**Low-affinity putrescine importer PlaP (plaP), Escherichia coli [P0AA47]**

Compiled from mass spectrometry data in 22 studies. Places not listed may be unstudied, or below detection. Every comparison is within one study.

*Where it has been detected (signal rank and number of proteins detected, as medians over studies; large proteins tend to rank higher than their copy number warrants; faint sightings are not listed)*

cultured cells — #990 of 2100 (16 studies, middle half 730 to 1100)
cultured cells (Escherichia coli with Escherichia phage hildybeyeler) — #1100 of 2400 (1 study)
cultured cells (Escherichia coli with Escherichia virus T7) — #1400 of 2700 (1 study)
biofilm — #1700 of 2400 (1 study)

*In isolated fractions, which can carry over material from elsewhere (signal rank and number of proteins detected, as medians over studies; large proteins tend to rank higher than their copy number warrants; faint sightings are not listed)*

cultured cells, protein aggregates — #220 of 2400 (1 study)
cultured cells, membrane vesicles, gradient fraction 4 — #260 of 2000 (1 study)
cultured cells, membrane vesicles, gradient fraction 5 — #310 of 2000 (1 study)
cultured cells, membrane vesicles, gradient fraction 3 — #290 of 1600 (1 study)
cultured cells, membrane vesicles, gradient fraction 6 — #380 of 2000 (1 study)
cultured cells, membranes — #390 of 2000 (1 study)
cultured cells, membrane vesicles, gradient fraction 7 — #470 of 2000 (1 study)

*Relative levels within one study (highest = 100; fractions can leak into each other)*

fractions of cultured cells: membrane vesicles, gradient fraction 4 100, membrane vesicles, gradient fraction 3 79, membrane vesicles, gradient fraction 5 78, membranes 60, down to membrane vesicles 30

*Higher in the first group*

uropathogenic Escherichia coli CFT073 cells grown in MOPS glucose minimal medium; aerobic vs anaerobic growth, wild type: 2.8× (n=3)
Escherichia coli K-12 cells growing in LB; 45 min outgrowth vs stationary phase (0 min): 6.4× (n=2)
Escherichia coli K-12 cells growing in LB; 90 min outgrowth vs stationary phase (0 min): 15× (n=2)
Escherichia coli K-12 MG1655 cultures; lon E240K suppressor vs rnpA49 parent, both at 40 C: 2× (n=2)
Escherichia coli K-12 MG1655 cultures; 5x rnpA49 amplification vs rnpA49 parent, both at 40 C: 1.8× (n=2)
Escherichia coli BW25113 cells grown in M9 minimal medium; glucose plus casamino acids vs glucose only, wild type: 1.9× (n=3)

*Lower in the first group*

Escherichia coli MG1655 cultures; CP4-57 prophage deletion vs wild type, mid-log in LB: 1.6× (n=3)
Escherichia coli K-12 cells; editing-deficient IleRS vs wild-type IleRS, both with clpB deletion and norvaline added: 2.2× (n=4)
Escherichia coli K-12 cells; norvaline added vs no addition, editing-deficient IleRS with clpB deletion: 3.4× (n=4)
Escherichia coli K-12 cells; norvaline added vs no addition, editing-deficient IleRS: 2.7× (n=4)
Escherichia coli K-12 cultures grown in LB; carbon starvation (4 h in M9 salts without carbon) vs exponential growth in LB: 32× (n=2)